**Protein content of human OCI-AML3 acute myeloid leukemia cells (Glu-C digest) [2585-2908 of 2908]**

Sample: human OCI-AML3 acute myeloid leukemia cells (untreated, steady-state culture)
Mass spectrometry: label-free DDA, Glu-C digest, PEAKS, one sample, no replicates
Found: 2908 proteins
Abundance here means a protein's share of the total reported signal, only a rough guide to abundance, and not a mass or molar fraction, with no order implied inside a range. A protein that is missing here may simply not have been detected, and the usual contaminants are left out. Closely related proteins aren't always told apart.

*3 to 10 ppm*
AATF [Q9NY61]
ABCD3 [P28288]
ABCF2 [Q9UG63]
ABHD17B [Q5VST6]
ACAD10 [Q6JQN1]
ACAD9 [Q9H845]
ACTR10 [Q9NZ32]
ADO [Q96SZ5]
AFG2B [Q9BVQ7]
AKR7A2 [O43488]
ALDH16A1 [Q8IZ83]
ANKMY2 [Q8IV38]
AP4E1 [Q9UPM8]
APOL2 [Q9BQE5]
ARFGEF2 [Q9Y6D5]
ARHGAP19 [Q14CB8]
ARHGAP25 [P42331]
ARPC5L [Q9BPX5]
ATF2 [P15336]
ATP6V1G1 [O75348]
ATP9B [O43861]
ATRIP [Q8WXE1]
BLM [P54132]
BLTP3A [Q6BDS2]
BRF1 [Q92994]
BUB1 [O43683]
BUB1B [O60566]
C19orf47 [Q8N9M1]
C2CD2L [O14523]
CAMKK2 [Q96RR4]
CASK [O14936]
CCNB1 [P14635]
CCNH [P51946]
CD33 [P20138]
CD99 [P14209]
CDC20 [Q12834]
CDK13 [Q14004]
CDK5RAP2 [Q96SN8]
CDS2 [O95674]
CGAS [Q8N884]
CHEK1 [O14757]
CLCC1 [Q96S66]
CLPTM1L [Q96KA5]
CLSPN [Q9HAW4]
CNNM4 [Q6P4Q7]
CPOX [P36551]
CRAMP1 [Q96RY5]
CRYZL1 [O95825]
CTR9 [Q6PD62]
CUL3 [Q13618]
CWF19L2 [Q2TBE0]
DCAF8 [Q5TAQ9]
DENND1A [Q8TEH3]
DENND2D [Q9H6A0]
DENND4C [Q5VZ89]
DLG1 [Q12959]
DNLZ [Q5SXM8]
DOCK5 [Q9H7D0]
DSCC1 [Q9BVC3]
DYNLL2 [Q96FJ2]
DYRK1A [Q13627]
EAF1 [Q96JC9]
EFR3A [Q14156]
EHBP1L1 [Q8N3D4]
EIF4E [P06730]
EIF4H [Q15056]
ELP5 [Q8TE02]
EML2 [O95834]
ENG [P17813]
EPS15L1 [Q9UBC2]
ERAL1 [O75616]
ERBIN [Q96RT1]
ERC1 [Q8IUD2]
ERMP1 [Q7Z2K6]
EXOC8 [Q8IYI6]
FAH [P16930]
FHIP2A [Q5W0V3]
FKBP7 [Q9Y680]
FLT3 [P36888]
FUT8 [Q9BYC5]
GALNS [P34059]
GAMT [Q14353]
GGNBP2 [Q9H3C7]
GID8 [Q9NWU2]
GLMN [Q92990]
GOSR1 [O95249]
GPSM3 [Q9Y4H4]
GSKIP [Q9P0R6]
HACD3 [Q9P035]
HARS2 [P49590]
HAUS3 [Q68CZ6]
HDAC3 [O15379]
HDDC3 [Q8N4P3]
HEBP1 [Q9NRV9]
HECTD1 [Q9ULT8]
HERC5 [Q9UII4]
HEXA [P06865]
HLCS [P50747]
HNRNPLL [Q8WVV9]
HOMER3 [Q9NSC5]
IGSF8 [Q969P0]
IL31RA [Q8NI17]
INPP4B [O15327]
INPP5B [P32019]
INTS11 [Q5TA45]
INTS13 [Q9NVM9]
IRAK3 [Q9Y616]
JMJD1C [Q15652]
KIF13B [Q9NQT8]
LAMC1 [P11047]
LANCL1 [O43813]
LARP7 [Q4G0J3]
LCOR [Q96JN0]
LMO7 [Q8WWI1]
LRRC8D [Q7L1W4]
LSG1 [Q9H089]
LSM14A [Q8ND56]
LSM14B [Q9BX40]
LY75 [O60449]
MAF1 [Q9H063]
MAP2K3 [P46734]
MAP7 [Q14244]
MAPK12 [P53778]
MAPKAPK2 [P49137]
MBD4 [O95243]
MCRS1 [Q96EZ8]
MEAK7 [Q6P9B6]
MED1 [Q15648]
MED12 [Q93074]
MED28 [Q9H204]
MED6 [O75586]
MEN1 [O00255]
METTL1 [Q9UBP6]
MGA [Q8IWI9]
MIA3 [Q5JRA6]
MILR1 [Q7Z6M3]
MNT [Q99583]
MOGS [Q13724]
MRGBP [Q9NV56]
MRPL15 [Q9P015]
MRPL44 [Q9H9J2]
MRPL48 [Q96GC5]
MRPL55 [Q7Z7F7]
MRPS27 [Q92552]
MTREX [P42285]
NADSYN1 [Q6IA69]
NCAPG2 [Q86XI2]
NCF1 [P14598]
NDUFAF4 [Q9P032]
NEK4 [P51957]
NKTR [P30414]
NOC3L [Q8WTT2]
NOSIP [Q9Y314]
NPAT [Q14207]
NSL1 [Q96IY1]
NSMCE2 [Q96MF7]
NSMCE3 [Q96MG7]
NUP133 [Q8WUM0]
NUP37 [Q8NFH4]
ODF2 [Q5BJF6]
ORC2 [Q13416]
OSBPL5 [Q9H0X9]
OSBPL8 [Q9BZF1]
PACC1 [Q9H813]
PARP4 [Q9UKK3]
PCYOX1L [Q8NBM8]
PDSS2 [Q86YH6]
PECAM1 [P16284]
PHACTR3 [Q96KR7]
PHIP [Q8WWQ0]
PIEZO1 [Q92508]
PIGK [Q92643]
PIK3C3 [Q8NEB9]
PIP5K1A [Q99755]
PLPPR3 [Q6T4P5]
POLA2 [Q14181]
POLDIP2 [Q9Y2S7]
PON2 [Q15165]
PPFIA2 [O75334]
PPWD1 [Q96BP3]
PRIM2 [P49643]
PTK7 [Q13308]
PTPA [Q15257]
PTPRF [P10586]
PYGO2 [Q9BRQ0]
R3HCC1L [Q7Z5L2]
RAB3GAP2 [Q9H2M9]
RABGAP1 [Q9Y3P9]
RABL6 [Q3YEC7]
RACGAP1 [Q9H0H5]
RAF1 [P04049]
RBFA [Q8N0V3]
RBM15B [Q8NDT2]
RBM47 [A0AV96]
RDX [P35241]
REST [Q13127]
REXO4 [Q9GZR2]
RFC1 [P35251]
RFC5 [P40937]
RFLNB [Q8N5W9]
RIPK1 [Q13546]
RIPOR1 [Q6ZS17]
RMC1 [Q96DM3]
RNF146 [Q9NTX7]
RPIA [P49247]
RPP14 [O95059]
RPS6KA3 [P51812]
RPS6KB1 [P23443]
RREB1 [Q92766]
SAMD9L [Q8IVG5]
SAR1B [Q9Y6B6]
SBNO2 [Q9Y2G9]
SEC22B [O75396]
SEC23B [Q15437]
SEC31A [O94979]
SEL1L [Q9UBV2]
SELENOF [O60613]
SELPLG [Q14242]
SHPRH [Q149N8]
SIGLEC7 [Q9Y286]
SIPA1L1 [O43166]
SKA3 [Q8IX90]
SLC12A2 [P55011]
SLC19A1 [P41440]
SLITRK5 [O94991]
SMAP [O00193]
SNX15 [Q9NRS6]
SNX27 [Q96L92]
SOAT1 [P35610]
SPG7 [Q9UQ90]
SPPL2B [Q8TCT7]
SRCAP [Q6ZRS2]
SRR [Q9GZT4]
STRIP1 [Q5VSL9]
STX7 [O15400]
TAB1 [Q15750]
TAB2 [Q9NYJ8]
TANGO6 [Q9C0B7]
TAOK2 [Q9UL54]
TASOR2 [Q5VWN6]
TBC1D13 [Q9NVG8]
TBL3 [Q12788]
TENT2 [Q6PIY7]
TFB2M [Q9H5Q4]
THOC1 [Q96FV9]
TIGAR [Q9NQ88]
TIPIN [Q9BVW5]
TM9SF3 [Q9HD45]
TMEM154 [Q6P9G4]
TMEM237 [Q96Q45]
TOR1B [O14657]
TPRKB [Q9Y3C4]
TRADD [Q15628]
TRAF6 [Q9Y4K3]
TRIM11 [Q96F44]
TRIP4 [Q15650]
TRIR [Q9BQ61]
TRMT112 [Q9UI30]
TRPV2 [Q9Y5S1]
TSC22D3 [Q99576]
TSEN34 [Q9BSV6]
TTC38 [Q5R3I4]
TTC39C [Q8N584]
TTF1 [Q15361]
TUT7 [Q5VYS8]
TYMS [P04818]
UAP1L1 [Q3KQV9]
UBE2L6 [O14933]
UBL7 [Q96S82]
UPF3B [Q9BZI7]
USP47 [Q96K76]
VPS35L [Q7Z3J2]
VPS36 [Q86VN1]
VPS45 [Q9NRW7]
VPS4A [Q9UN37]
VPS52 [Q8N1B4]
WDFY4 [Q6ZS81]
WDR81 [Q562E7]
WDR82 [Q6UXN9]
WDSUB1 [Q8N9V3]
WIZ [O95785]
XRCC1 [P18887]
YEATS2 [Q9ULM3]
ZBTB7B [O15156]
ZC3H12D [A2A288]
ZMPSTE24 [O75844]
ZMYM4 [Q5VZL5]
ZNF217 [O75362]
ZNF516 [Q92618]
ZNF654 [Q8IZM8]
ZNF839 [A8K0R7]
ZNHIT6 [Q9NWK9]

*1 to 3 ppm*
AKAP8L [Q9ULX6]
ARAF [P10398]
ARSB [P15848]
ATP6V1H [Q9UI12]
BROX [Q5VW32]
CD40 [P25942]
CRTC2 [Q53ET0]
DHX38 [Q92620]
EPG5 [Q9HCE0]
FCGR1A [P12314]
GALE [Q14376]
INTS1 [Q8N201]
ITGA1 [P56199]
JAG1 [P78504]
KIDINS220 [Q9ULH0]
NCBP1 [Q09161]
NIBAN1 [Q9BZQ8]
NOTCH1 [P46531]
NUP107 [P57740]
P2RY8 [Q86VZ1]
PCMTD1 [Q96MG8]
RESF1 [Q9HCM1]
SKAP2 [O75563]
SMG9 [Q9H0W8]
TDRKH [Q9Y2W6]
TEFM [Q96QE5]
TFIP11 [Q9UBB9]
VARS2 [Q5ST30]
ZKSCAN4 [Q969J2]

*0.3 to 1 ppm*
COA1 [Q9GZY4]
MTHFS [P49914]
UHRF2 [Q96PU4]